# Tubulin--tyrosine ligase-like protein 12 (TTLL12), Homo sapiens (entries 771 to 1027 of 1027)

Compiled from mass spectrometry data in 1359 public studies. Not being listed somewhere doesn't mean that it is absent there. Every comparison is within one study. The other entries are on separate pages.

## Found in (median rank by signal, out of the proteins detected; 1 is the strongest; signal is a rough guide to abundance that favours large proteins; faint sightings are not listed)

C-28/I2 cells  rank 2600 of 3800 (1 study)
right atrial appendage  rank 2700 of 3900 (1 study)
bile duct  rank 2900 of 4600 (1 study)
HK-2 cells  rank 2900 of 4600 (2 studies, 2900 to 3000)
right atrium  rank 3100 of 5200 (2 studies, 2700 to 3500)
pleura  rank 3200 of 5500 (1 study)
TIG-3 cells  rank 3600 of 6700 (1 study)
thoracic aorta  rank 3700 of 6800 (1 study)
interventricular septum  rank 3300 of 5400 (1 study)
iPSC-derived dopaminergic neurons  rank 4600 of 8800 (1 study)
N/TERT-1 keratinocytes  rank 4300 of 6900 (1 study)
iPSC-derived astrocytes (Homo sapiens with JC polyomavirus)  rank 5200 of 7600 (1 study)

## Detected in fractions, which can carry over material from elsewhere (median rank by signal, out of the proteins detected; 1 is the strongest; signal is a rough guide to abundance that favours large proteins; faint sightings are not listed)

MIHA cells, extracellular vesicles  rank 170 of 1800 (1 study)
K562 cells, lysosomal insoluble fraction  rank 250 of 3600 (1 study)
MIA PaCa-2 cells, soluble fraction  rank 200 of 2000 (1 study)
HEK293 cells, cytosol  rank 270 of 3500 (1 study)
HCT116 cells, cytoplasm  rank 260 of 3000 (2 studies, 210 to 310)
fibroblasts, cytosol (Homo sapiens with Murine respirovirus)  rank 440 of 5900 (1 study)
fibroblasts, cytosol  rank 480 of 6100 (1 study)
naive pluripotent stem cells, chromatin  rank 470 of 5600 (1 study)
LNCaP cells, extracellular vesicles  rank 400 of 3800 (1 study)
HEK293T cells, gel filtration complex fractions  rank 270 of 1500 (1 study)
MHCC97L cells, extracellular vesicles  rank 280 of 1500 (1 study)
DiFi cells, extracellular nanoparticles  rank 270 of 1300 (1 study)
AMO-1 cells, cell surface  rank 430 of 3400 (1 study)
HEK293 cells, soluble fraction  rank 490 of 4300 (1 study)
seminal plasma, extracellular vesicles  rank 360 of 2200 (1 study)
iPSC-derived cortical neurons, insoluble fraction  rank 440 of 3200 (1 study)
MEG-01 cells, secretome  rank 380 of 2300 (1 study)
breast adipose tissue, extracellular vesicles  rank 380 of 2300 (1 study)
angular gyrus, sarkosyl-insoluble fraction  rank 720 of 7500 (1 study)
LAPC-4 cells, extracellular vesicles  rank 650 of 5600 (1 study)
SK-OV-3 cells, extracellular vesicles  rank 300 of 1200 (1 study)
MHCCLM3 cells, extracellular vesicles  rank 350 of 1500 (1 study)
HEK293F cells, cytoplasm  rank 690 of 5700 (1 study)
glioblastoma cells, culture medium  rank 440 of 2300 (1 study)
K562 cells, NP-40-soluble fraction  rank 670 of 5400 (1 study)
Jurkat cells, extracellular vesicles  rank 620 of 4100 (2 studies, 580 to 660)
SU-DHL-5 cells, chromatin  rank 570 of 3400 (1 study)
metastatic melanoma tissue, extracellular vesicles  rank 770 of 6000 (1 study)
SUIT-2 cells, culture medium  rank 450 of 1900 (1 study)
BLaER1 cells, chromatin  rank 760 of 4800 (1 study)
NGP cells, plasma membrane  rank 830 of 5500 (1 study)
HEK293T cells, extracellular vesicles  rank 520 of 2100 (3 studies, 480 to 1000)
MOLM-14 cells, extracellular vesicles  rank 600 of 2800 (1 study)
frontal cortex, sarkosyl-insoluble fraction  rank 540 of 2100 (1 study)
BV-173 cells, cell surface  rank 590 of 2500 (1 study)
MDA-MB-231 cells, sheddome supernatant  rank 540 of 2100 (1 study)
HCT116 cells, extracellular vesicles  rank 530 of 1800 (1 study)
KG-1a cells, SMA-resistant membranes  rank 640 of 2700 (1 study)
HNSCC cell lines, culture medium  rank 690 of 3000 (1 study)
virions (Zaire ebolavirus with Homo sapiens)  rank 730 of 3300 (1 study)
C-33 A cells, cytoplasm  rank 600 of 2300 (1 study)
MM.1S cells, cell surface  rank 690 of 2900 (1 study)
fetal cortex cerebroids, insoluble extracellular matrix fraction  rank 640 of 2500 (1 study)
SW480 cells, extracellular vesicles  rank 570 of 2000 (1 study)
SiHa cells, cytoplasm  rank 600 of 2200 (1 study)
Expi293F cells, extracellular vesicles  rank 700 of 2900 (1 study)
MDA-MB-468 cells, culture medium  rank 650 of 2400 (1 study)
HEK293T cells, REEP5-positive ER membrane vesicles  rank 800 of 3700 (1 study)
MDA-MB-231 cells, cytosol  rank 870 of 4200 (1 study)
16HBE14o- cells, microvesicles  rank 840 of 3800 (1 study)
pancreatic cancer cell lines, culture medium  rank 920 of 4100 (1 study)
MIA PaCa-2 cells, culture medium  rank 740 of 2500 (1 study)
KE-37 cells, centrosomes  rank 800 of 3000 (1 study)
HCT116 cells, membranes  rank 970 of 3800 (1 study)
HCT116 cells, nucleus  rank 970 of 3500 (1 study)
colorectal cancer cell lines, culture medium  rank 1100 of 4100 (1 study)
lung cancer cell lines, culture medium  rank 1100 of 4100 (1 study)
amniotic fluid, extracellular vesicles  rank 1100 of 4100 (2 studies, 980 to 1200)
pancreatic cancer cell lines, cell surface  rank 1000 of 3600 (1 study)
PC-3 cells, extracellular vesicles  rank 1100 of 3600 (1 study)
cancer-associated fibroblasts, culture medium  rank 1200 of 4100 (1 study)
neuroblastoma xenograft, plasma membrane  rank 1200 of 4200 (1 study)
IMR-90 cells, insoluble fraction  rank 1800 of 7300 (1 study)
cerebral cortex, microvessels  rank 1700 of 6100 (1 study)
HEK293T cells, microsomes  rank 1800 of 6400 (1 study)
LS1034 cells, culture medium  rank 1700 of 5700 (1 study)
IMR-90 cells, soluble fraction  rank 2100 of 7100 (1 study)
engineered vascular tissue, soluble extract  rank 2300 of 8100 (1 study)

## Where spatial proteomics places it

cytosol  U2OS cells, NCI-H2009 cells, Flp-In 293 cells, HEK293 cells, SGBS adipocytes, SGBS preadipocytes, THP-1 cells, iNeurons, HaCaT cells, CFBE41o- cells, A549 cells

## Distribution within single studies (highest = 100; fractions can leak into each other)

HCC1569 cells 100, SK-BR-3 cells 93, HCC70 cells 89, HCC1937 cells 69, down to BT-549 cells 53
HCC2157 cells 100, MDA-MB-453 cells 80, SUM185PE cells 67, MDA-MB-468 cells 54, down to BT-549 cells 41
induced pluripotent stem cells 100, cortical neurons 42, neural progenitor cells 41
induced pluripotent stem cells 100, embryoid bodies 72, foreskin fibroblasts 42
BV-173 cells cell surface 100, BEL-1 cells cell surface 51, SUP-B15 cells cell surface 28, RS4;11 cells cell surface 27, down to KOPN-8 cells cell surface 10
ME-1 cells 100, Kasumi-1 cells 81, SKM-1 cells 67, NB4 cells 66, down to U-937 cells 18
SH-4 cells 100, G-361 cells 97, SK-MEL-3 cells 80, A375 cells 79, down to RPMI-7951 cells 41
COR-L24 cells 100, KYSE-270 cells 41, SU.86.86 cells 33, TT cells 31
embryonic stem cells 100, 2102Ep cells 75, foreskin fibroblasts 30
NUGC cells 100, MKN cells 33, HFE cells 11
CAL-33 cells 100, Jurkat cells 57, HEK293T cells 57, SK-N-AS cells 41
HCT116 cells 100, HEK293T cells 80, U2OS cells 49, RPE1 cells 41
HuH-1 cells 100, Hep3B cells 93, HepG2 cells 87, PLC/PRF/5 cells 74, down to HLE cells 40
A431 cells 100, Jurkat cells 69, NCI-H2030 cells 61, K562 cells 59, down to MCF7 cells 30
HPAC cells 100, MIA PaCa-2 cells 81, SW1990 cells 78, AsPC-1 cells 75, down to PANC-1 cells 21
HuH-1 cells 100, Hep3B cells 92, HepG2 cells 87, Huh-6 cells 74, down to HLE cells 40
NCI-H1975 cells culture medium 100, NCI-H1437 cells culture medium 75, NCI-H23 cells culture medium 22
OVSAHO cells 100, CaOV3 cells 89, IGROV1 cells 83, JHOC-5 cells 81, down to NIH:OVCAR-3 cells 50
bone marrow reticulocytes 100, reticulocytes 73, red blood cells 8
fractions of neural stem cells: cytosol 100, whole 83, nucleus 19
MCF10A cells 100, MDA-MB-231 cells 61, BT-549 cells 46
fractions of HEK293T cells: REEP5-positive ER membrane vesicles 100, whole 44, microsomes 43
fractions of HEK293T cells: whole 100, microsomes 80, SEC61b-positive ER membrane vesicles 56
fractions of MDA-MB-231 cells: small extracellular vesicles 100, blebbisomes 49, motile vesicles 41, large extracellular vesicles 36

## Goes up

dexamethasone (1 µM, 48 h) vs untreated, in human A549 lung adenocarcinoma cells: 1.7-fold (n=4)
adrenocortical tumour vs normal adrenal tissue, in adrenal gland tissue from children: 1.7-fold (n=32)
EBV infection (2 days) vs uninfected, in primary B cells isolated from human peripheral blood and cultured: 1.4-fold (n=3)
EBV infection (4 days) vs uninfected, in primary B cells isolated from human peripheral blood and cultured: 2.2-fold (n=3)
EBV infection (7 days) vs uninfected, in primary B cells isolated from human peripheral blood and cultured: 2.1-fold (n=3)
EBV infection (14 days) vs uninfected, in primary B cells isolated from human peripheral blood and cultured: 2-fold (n=3)
EBV infection (28 days) vs uninfected, in primary B cells isolated from human peripheral blood and cultured: 2-fold (n=3)
triple-negative breast tumor vs matched adjacent non-tumor tissue, in surgically resected breast tissue from patients with triple-negative breast cancer: 1.9-fold (n=9)
SARS-CoV-2 infection (24 h) vs mock, in human Calu-3 cells: 1.9-fold (n=3)
neoplastic parenchyma vs histologically healthy acinar parenchyma, in microdissected parenchymal regions of pancreas from pancreatic ductal adenocarcinoma patients: 2-fold (n=9)
heat shock vs control, in crude chromatin fraction of human HEK293 cells: 4.2-fold (n=3)
heat shock followed by recovery vs control, in crude chromatin fraction of human HEK293 cells: 3.4-fold (n=3)
E326K GCase overexpression vs empty vector, in human Flp-In T-REx HEK293 cells inducibly expressing V5-FLAG-tagged GCase or empty vector: 1.3-fold (n=2)
L444P GCase overexpression vs empty vector, in human Flp-In T-REx HEK293 cells inducibly expressing V5-FLAG-tagged GCase or empty vector: 1.4-fold (n=2)
hypoxia (1% O2, 1 week) vs normoxia (21% O2), in human HEK293 wild-type cells: 1.5-fold (n=3)
MG132 vs DMSO in cysteine-free medium, in human HEK293T cells: 1.6-fold (n=4)
LYSET knockout vs wild type, in lysosomes purified from human HEK293T cells: 1.7-fold (n=3)
HNF4A DNA-binding domain deletion vs wild type, at day 9, in hepatic progenitor cells (day 9 of differentiation) derived from human embryonic stem cells: 1.5-fold (n=4)
HNF4A DNA-binding domain deletion vs wild type, at day 16, in immature hepatocytes (day 16 of differentiation) derived from human embryonic stem cells: 1.7-fold (n=4)
iPSC 201B7 vs parental dermal fibroblasts, in human induced pluripotent stem cells 201B7 vs human dermal fibroblasts HDF1388 in culture: 3.6-fold (n=3)
ATP6V1E1 knockdown vs non-targeting control, in lysosomes isolated by Lyso-IP from human K562 CRISPRi cells (total lysosomal extract): 1.3-fold (n=3)
LNCaP prostate cancer cells vs benign RWPE-1 cells, both in MEM, in human LNCaP prostate cancer cells vs human RWPE-1 benign prostate epithelial cells: 2.4-fold (n=3)
squamous cell carcinoma vs adenocarcinoma, in early-stage non-small cell lung cancer tumours: 1.3-fold (n=32)
radioresistant OE33R vs parental radiosensitive OE33P, in human OE33 oesophageal adenocarcinoma cells: 1.8-fold (n=4)
pancreatic ductal adenocarcinoma vs normal, in formalin-fixed paraffin-embedded pancreas tissue from people: 1.7-fold (n=9)
5 uM brequinar (7 days) vs DMSO, in human PaTu-8902 pancreatic cancer cells: 1.4-fold (n=3)
STAU1 knockdown vs control, in human RD embryonal rhabdomyosarcoma cells: 1.6-fold (n=3)
periprosthetic joint infection vs non-infectious arthroplasty failure, in sonicate fluid from arthroplasty components removed at revision surgery from people: 3.3-fold (n=24)

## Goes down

3D culture vs 2D adherent culture, control shGFP cells, in human A673 Ewing sarcoma cells: 1.4-fold (n=3)
osteogenic induction for 14 days vs growth medium (day 0), mock control cells, in human ASC/TERT1 adipose-derived mesenchymal stem cells carrying an empty vector: 2.3-fold (n=3)
osteogenic induction for 14 days vs growth medium (day 0), control shRNA cells, in human ASC/TERT1 adipose-derived mesenchymal stem cells carrying a control shRNA vector: 1.6-fold (n=3)
c9+FTLD-TDP vs healthy control, in brain tissue from human donors: 1.9-fold (n=10)
BT-549 triple-negative breast cancer cells vs non-tumorigenic MCF-10A cells, in human BT-549 breast cancer cells vs human MCF-10A breast epithelial cells: 2.1-fold (n=9)
STM METTL3 inhibitor vs DMSO, in cultured human cells: 1.3-fold (n=4)
30 days of differentiation vs undifferentiated stem cells, in human neocortex-derived neuroepithelial stem cell cultures: 2.4-fold (n=3)
60 days of differentiation vs undifferentiated stem cells, in human neocortex-derived neuroepithelial stem cell cultures: 3.1-fold (n=3)
90 days of differentiation vs undifferentiated stem cells, in human neocortex-derived neuroepithelial stem cell cultures: 2.7-fold (n=3)
120 days of differentiation vs undifferentiated stem cells, in human neocortex-derived neuroepithelial stem cell cultures: 6-fold (n=2)
embryoid bodies vs iPSCs, in embryoid bodies differentiated from human hi12 iPSCs vs human hi12 induced pluripotent stem cells: 1.4-fold (n=3)
Barrett's esophagus vs normal esophagus, in esophageal biopsies from humans: 2.2-fold (n=5)
day 12 of hepatogenic differentiation vs day 0 undifferentiated, in human induced pluripotent stem cells undergoing hepatogenic differentiation: 3.3-fold (n=4)
day 12 of HC3X differentiation vs day 0 undifferentiated, in human induced pluripotent stem cells undergoing hepatogenic differentiation: 3.2-fold (n=4)
day 20 of HC3X differentiation vs day 0 undifferentiated, in human induced pluripotent stem cells undergoing hepatogenic differentiation: 3.4-fold (n=4)
MG132 (from 2 h after infection) vs no MG132, in vaccinia virus infection at 12 h, in human HFFF-TERT fibroblasts: 1.4-fold (n=3)
induced hepatocytes vs iPSCs, both control, in induced hepatocytes differentiated from human iPSCs in culture vs human induced pluripotent stem cells: 2.9-fold (n=5)
Ngn2-induced neurons (18 days) vs hiPSCs, in human hiPSC-derived Ngn2-induced neurons vs human hiPSCs: 2-fold (n=2)
day 2 vs day 0 of neuronal differentiation, in H9 human embryonic stem cells differentiating into induced neurons by NGN2 induction: 1.4-fold (n=2)
day 4 vs day 0 of neuronal differentiation, in H9 human embryonic stem cells differentiating into induced neurons by NGN2 induction: 1.9-fold (n=2)
day 6 vs day 0 of neuronal differentiation, in H9 human embryonic stem cells differentiating into induced neurons by NGN2 induction: 2.8-fold (n=2)
day 8 vs day 0 of neuronal differentiation, in H9 human embryonic stem cells differentiating into induced neurons by NGN2 induction: 2.5-fold (n=2); this study has 2 more such comparisons
9 days of differentiation vs undifferentiated iPSCs, in human iPSC-derived NGN2-induced glial-free excitatory neurons (igNeurons) differentiated from iPSCs: 4.7-fold (n=3)
day 40 neurons vs undifferentiated iPSCs, in human iPSC-derived NGN2-induced glial-free excitatory neurons (igNeurons) differentiated from iPSCs: 5.5-fold (n=3)
day 7 of neuronal induction vs undifferentiated iPSCs, in human iPSC-derived cells carrying doxycycline-inducible NGN2, cultured feeder-free: 1.7-fold (n=3)
day 14 of neuronal induction vs undifferentiated iPSCs, in human iPSC-derived cells carrying doxycycline-inducible NGN2, cultured feeder-free: 1.9-fold (n=3)
day 60 vs day 5 of maturation, cTnC D65A mutant, in human iPSC-derived cardiomyocytes: 2.5-fold (n=3)
iPSC-derived endothelial cells (day 21) vs undifferentiated iPSCs, in human iPSC-derived endothelial cells vs human induced pluripotent stem cells: 2.2-fold (n=3)
day 17 of differentiation vs day 0, in human induced pluripotent stem cells differentiated into keratinocytes in culture: 1.5-fold (n=5)
day 3 of neuronal differentiation vs undifferentiated iPSCs, in human KOLF2.1J iPSCs differentiated into neurons in culture: 2-fold (n=5)
day 7 of neuronal differentiation vs undifferentiated iPSCs, in human KOLF2.1J iPSCs differentiated into neurons in culture: 3-fold (n=5)
day 10 of neuronal differentiation vs undifferentiated iPSCs, in human KOLF2.1J iPSCs differentiated into neurons in culture: 3-fold (n=5)
day 14 of neuronal differentiation vs undifferentiated iPSCs, in human KOLF2.1J iPSCs differentiated into neurons in culture: 2.8-fold (n=5); this study has 2 more such comparisons
day 5 vs day 0 of doxycycline-induced NGN3 differentiation, in human NGN3-inducible iPSC-derived neurons (NGN3m line) differentiated in culture: 2.1-fold (n=3)
day 4 of differentiation vs day 0 iPSCs, in human Ff-I01 iPSCs differentiated into hepatocyte-like cells in 2D culture: 2.1-fold (n=2)
day 7 of differentiation vs day 0 iPSCs, in human Ff-I01 iPSCs differentiated into hepatocyte-like cells in 2D culture: 3.1-fold (n=3)
day 9 of differentiation vs day 0 iPSCs, in human Ff-I01 iPSCs differentiated into hepatocyte-like cells in 2D culture: 3.1-fold (n=3)
day 11 of differentiation vs day 0 iPSCs, in human Ff-I01 iPSCs differentiated into hepatocyte-like cells in 2D culture: 3.6-fold (n=3); this study has 3 more such comparisons
chronic BRAF-inhibitor resistant vs parental, both DMSO-treated, in human K029A melanoma cells: 1.4-fold (n=3)
heat shock (0 h recovery) vs mock shock, in NP-40-soluble proteins of human K562 cells: 1.4-fold (n=3)
heat shock (1 h recovery) vs mock shock, in NP-40-soluble proteins of human K562 cells: 1.4-fold (n=3)
heat shock (2 h recovery) vs mock shock, in NP-40-soluble proteins of human K562 cells: 1.6-fold (n=3)
heat shock (3 h recovery) vs mock shock, in NP-40-soluble proteins of human K562 cells: 1.5-fold (n=3)
severe alcohol-related hepatitis vs healthy liver, in RIPA-soluble protein fraction of human liver tissue: 1.6-fold (n=11)
day 15 of differentiation vs day 0, wild type, in human LUHMES cells differentiated towards neurons in culture: 2.1-fold (n=3)
TGF-β1 (10 days) vs untreated, in human MCF10A cells: 1.5-fold (n=2)
MDA-MB-231 triple-negative breast cancer cells vs non-tumorigenic MCF-10A cells, in human MDA-MB-231 breast cancer cells vs human MCF-10A breast epithelial cells: 1.7-fold (n=9)
wild-type COX4I1 cDNA vs empty vector, in mitochondria isolated from COX4I1-knockout human MOLM-13 leukemia cells: 1.3-fold (n=3)
neural progenitor cells vs pluripotent stem cells, in neural progenitor cells differentiated from human induced pluripotent stem cells vs human induced pluripotent stem cells: 2.3-fold (n=6)
day 21 neural stem cells vs day 0 iPSCs, in 3D neural stem cell spheroids derived from human SBAD2 iPSCs by neural induction vs human SBAD2 induced pluripotent stem cells: 1.6-fold (n=5)
PC3 prostate cancer cells vs benign RWPE-1 cells, both in MEM, in human PC3 prostate cancer cells vs human RWPE-1 benign prostate epithelial cells: 2.2-fold (n=3)
castration-resistant LNCaP-AI vs hormone-naive LNCaP tumours, in orthotopic tumours from human LNCaP prostate cancer cells grown in the prostate of male nude mice: 1.8-fold (n=3)
erythrocytes vs circulating reticulocytes, in human erythrocytes isolated from peripheral blood vs human circulating reticulocytes isolated from peripheral blood: 8.3-fold (n=4)
day 8 vs day 0 of neuronal induction, 2D culture, in human ReNcell neural stem cells differentiated into neurons: 1.4-fold (n=2)
day 18 vs day 0 of neuronal induction, 2D culture, in human ReNcell neural stem cells differentiated into neurons: 1.4-fold (n=2)
retinoic acid (7 days) vs vehicle, in human SH-SY5Y neuroblastoma cells: 1.7-fold (n=3)
differentiated vs undifferentiated, wild type, in human SH-SY5Y neuroblastoma cells: 3-fold (n=3)
retinoic acid in 10% FBS for 6 days vs undifferentiated, in human SH-SY5Y neuroblastoma cells: 1.8-fold (n=3)
retinoic acid then retinoic acid plus TPA in 10% FBS for 6 days vs undifferentiated, in human SH-SY5Y neuroblastoma cells: 1.7-fold (n=3)
retinoic acid in 3% FBS for 6 days vs undifferentiated, in human SH-SY5Y neuroblastoma cells: 2-fold (n=3)
oxaliplatin vs untreated, both with OGT knockdown, in human SW620 colorectal cancer cells: 2.9-fold (n=3)

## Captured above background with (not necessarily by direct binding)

nanoparticle set B enrichment vs no nanoparticles, in human cerebrospinal fluid peptides in the flow-through of mixed-mode anion exchange glycopeptide enrichment: quantified only in Nanoparticle B (n=2)
PIH1D1 BioID vs EGFP BioID, with FBS, in streptavidin pull-downs of BioID-labelled proteins from human Flp-In T-REx 293 cells: quantified only in PIH1D1 FBS (n=3)
CPOX-HA pull-down vs mock, in anti-HA pull-downs from human HEK293 cells: 2.1-fold (n=4)
BmTyr with Cu labeling vs untransfected, in human HEK293T cells, nucleus proximity-labeling samples: quantified only in BmTyr Cu (n=3)
chromatosome (unmodified H1.2) pull-down vs empty beads, in streptavidin-bead pull-downs from human HEK293T cell lysate: quantified only in chromatosome unmodified (n=3)
Flag-p62 pull-down vs empty vector pull-down, in anti-Flag pull-downs from human HEK293T cells: 11-fold (n=3)
PRICKLE2 miniTurboID vs miniTurboID alone, in streptavidin pull-downs of biotinylated proteins from human HEK293 T-REx cells expressing miniTurboID-V5: 3.4-fold (n=5)
PRICKLE3 miniTurboID vs miniTurboID alone, in streptavidin pull-downs of biotinylated proteins from human HEK293 T-REx cells expressing miniTurboID-V5: 4.4-fold (n=5)
NS1 T585E-GFP pull-down vs GFP alone, in anti-GFP pull-downs from human Hep3B hepatocellular carcinoma cells: 3.4-fold (n=4)
MYB ChIP vs IgG ChIP, both DMSO-treated, in ChIP pull-downs of crosslinked chromatin from human Jurkat cells: 2.6-fold (n=4)
MYB ChIP vs IgG ChIP, both dTAG-treated, in ChIP pull-downs of crosslinked chromatin from human Jurkat cells: 2.3-fold (n=4)

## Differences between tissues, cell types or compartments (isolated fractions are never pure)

embryonal carcinoma cells vs foreskin fibroblasts, in Homo sapiens: 2.5-fold higher (n=3)
late vs early endosomes, infected without amphotericin B, in Homo sapiens A549 cells: 1.5-fold higher (n=3)
nucleus vs cytosol, resting cells, in Homo sapiens CD4+ T cells: 3-fold lower (n=3)
membrane/organelle fraction vs cytosol, resting cells, in Homo sapiens CD4+ T cells: 2.5-fold lower (n=3)
nucleus vs cytoplasm in mock-infected cells, in Homo sapiens cultured cells: 7.2-fold lower (n=4)
exomeres vs extracellular vesicle pellet, 2D culture, in conditioned medium of human DiFi colorectal cancer cells: 2.2-fold lower (n=3)
supermeres vs extracellular vesicle pellet, 2D culture, in conditioned medium of human DiFi colorectal cancer cells: 17-fold lower (n=3)
supermeres vs extracellular vesicle pellet, 3D culture, in conditioned medium of human DiFi colorectal cancer cells: 8.3-fold lower (n=3)
embryonic stem cells vs foreskin fibroblasts, in Homo sapiens: 3.4-fold higher (n=3)
FOXJ1-positive vs FOXJ1-negative epithelium, in laser-microdissected epithelial cells from human fallopian tube lesions and high-grade serous carcinoma: 1.8-fold lower (n=25)
fibroblasts vs iPSCs, in Homo sapiens: 2.3-fold lower (n=3)
foreskin fibroblasts vs H9 embryonic stem cells, in Homo sapiens: 1.6-fold lower (n=3)
foreskin fibroblasts vs HS980 embryonic stem cells, in Homo sapiens: 1.4-fold lower (n=3)
nuclear vs cytoplasmic fraction, mock-infected, in Homo sapiens foreskin fibroblasts: 6-fold lower (n=3)
nuclear fraction vs cytoplasmic fraction, in Homo sapiens HEK293F cells: 3.7-fold lower (n=4)
microsomes vs cell lysate, in human HEK293T cells expressing cleavable epitope-tagged SEC61b: 1.3-fold lower (n=3)
hepatic stellate cells vs hepatocytes, in Homo sapiens: 2.5-fold lower (n=3)
HepG2 cells vs PH5CH hepatocytes, in Homo sapiens: 1.9-fold higher (n=3)
Huh-7 Lunet hepatoma cells vs HEK293 cells, in Homo sapiens: 1.6-fold lower (n=4)
MCF-7 vs HEK293 cells, in Homo sapiens: 2.3-fold lower (n=3)
MoVes vs small EVs, in extracellular vesicles from human MDA-MB-231 breast cancer cells: 2.3-fold lower (n=3)
nucleus vs whole cell input, in human neural stem cells: 3.8-fold lower (n=4)
nucleus vs cytosol, in human neural stem cells: 4.8-fold lower (n=4)
hSYN1::dTomato+ neurons vs SOX2::EGFP+ progenitors at day 90, in Homo sapiens: 1.3-fold higher (n=3)
ductal organoids vs exocrine tissue, in Homo sapiens: 3.3-fold higher (n=2)
stroma vs tumor epithelium, in Homo sapiens: 2.5-fold lower (n=15)
RKO cells vs iPSCs, in Homo sapiens: 1.6-fold lower (n=3)
small extracellular vesicles vs cell lysate, in human SW480 colorectal cancer cells: 5.1-fold lower (n=3)
large extracellular vesicles vs cell lysate, in human SW480 colorectal cancer cells: 3.8-fold lower (n=3)
small membrane-bound remnants vs cell lysate, in human SW480 colorectal cancer cells: 2.1-fold lower (n=3)
small extracellular vesicles vs cell lysate, in human SW620 colorectal cancer cells: 6.3-fold lower (n=3)
large extracellular vesicles vs cell lysate, in human SW620 colorectal cancer cells: 2.7-fold lower (n=3)
whole adipose tissue vs stromal vascular fraction, in Homo sapiens: 2-fold higher (n=7)

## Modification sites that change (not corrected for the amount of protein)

K100 acetylation (Q14166): HDAC3 knockout with catalytically inactive HDAC3 vs wild type, in human HAP1 cells: 1.3-fold lower (n=3)
K346 acetylation (Q14166): HDAC3 knockout with catalytically inactive HDAC3 vs wild type, in human HAP1 cells: 1.4-fold lower (n=3)
K451 acetylation (Q14166): HDAC3 knockout with catalytically inactive HDAC3 vs wild type, in human HAP1 cells: 1.6-fold lower (n=3)
S16 phosphorylation (Q14166): CRP-XL (10 µg/ml, 5 min) vs resting, in washed blood platelets from healthy adult volunteers: 1.4-fold lower (n=5)
S16 phosphorylation (Q14166): 10% serum (10 min) vs untreated, in human ML-1 cells: 450-fold higher (n=4)
S16 phosphorylation (Q14166): cisplatin for 24 h vs untreated, V5 control cells, in human OVCAR5 ovarian cancer cells: 1.8-fold lower (n=4)
S16 phosphorylation (Q14166): cisplatin for 24 h vs untreated, V5-CT45 cells, in human OVCAR5 ovarian cancer cells: 1.9-fold lower (n=4)
S16 phosphorylation (Q14166): 2 µM rosiglitazone vs solvent control, in differentiated human SGBS adipocytes at day 12: 2.9-fold higher (n=4)
S426 phosphorylation (Q14166): 10% serum (10 min) vs untreated, in human HaCaT cells: 4-fold lower (n=4)
T20 phosphorylation (Q14166): vincristine vs untreated, in human BE(2)-C MYCN-amplified neuroblastoma cells: 18-fold higher (n=3)
T20 phosphorylation (Q14166): orthochromatic stage vs polychromatophilic stage, in FACS-sorted erythroid cells from in vitro differentiation of human CD34+ hematopoietic stem and progenitor cells: 2.4-fold higher (n=4)
T20 phosphorylation (Q14166): Salmonella infection (30 min) vs uninfected, in human HCT116 cells: 3.5-fold higher (n=3)
T20 phosphorylation (Q14166): Salmonella infection (2 h) vs uninfected, in human HCT116 cells: 2.5-fold higher (n=3)
T20 phosphorylation (Q14166): cisplatin for 24 h vs untreated, V5-CT45 cells, in human OVCAR5 ovarian cancer cells: 2.7-fold higher (n=4)
T20 phosphorylation (Q14166): USP7 inhibitor (4 h) vs untreated, in human retinal pigment epithelial cells: 1.5-fold higher (n=2)
T20 phosphorylation (Q14166): 2 µM rosiglitazone vs solvent control, in differentiated human SGBS adipocytes at day 12: 2.2-fold higher (n=4)
T20 phosphorylation (Q14166): differentiated adipocytes (solvent) vs preadipocytes, in differentiated human SGBS adipocytes at day 12 vs human SGBS preadipocytes: quantified only in solvent (n=4)
Y508 phosphotyrosine (Q14166): pirtobrutinib vs DMSO in wild-type BTK cells, in human TMD8 lymphoma cells expressing BTK: 1.7-fold higher (n=2)
Y508 phosphotyrosine (Q14166): pirtobrutinib vs DMSO in BTK L528W cells, in human TMD8 lymphoma cells expressing BTK: 1.5-fold higher (n=3)